**Inosine triphosphate pyrophosphatase (HAM1) in Candida albicans**

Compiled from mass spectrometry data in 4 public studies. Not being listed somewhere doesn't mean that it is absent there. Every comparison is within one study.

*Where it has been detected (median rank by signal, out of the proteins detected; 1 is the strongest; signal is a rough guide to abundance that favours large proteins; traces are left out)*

cultured cells  no. 640 of 3600 (3 studies, 450 to 1700)
bone marrow-derived macrophages (Mus musculus with Candida albicans)  no. 3400 of 9300 (1 study)

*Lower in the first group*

Candida albicans SC5314 cells; Lee medium vs YNB minimal medium: 2.2-fold (n=4)
Candida albicans SC5314 cells; Spider medium vs YNB minimal medium: 2.1-fold (n=4)